## SCPEP1 – Carboxypeptidase, Cavia porcellus [H0UZJ7]

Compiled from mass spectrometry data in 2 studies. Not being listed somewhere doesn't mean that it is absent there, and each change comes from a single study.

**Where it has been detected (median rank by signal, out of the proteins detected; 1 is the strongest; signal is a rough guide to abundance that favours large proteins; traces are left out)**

choroid: rank 990 of 6700 (1 study)
sclera: rank 1200 of 6100 (1 study)
cochlea: rank 710 of 1300 (1 study)
retina: rank 3800 of 6600 (1 study)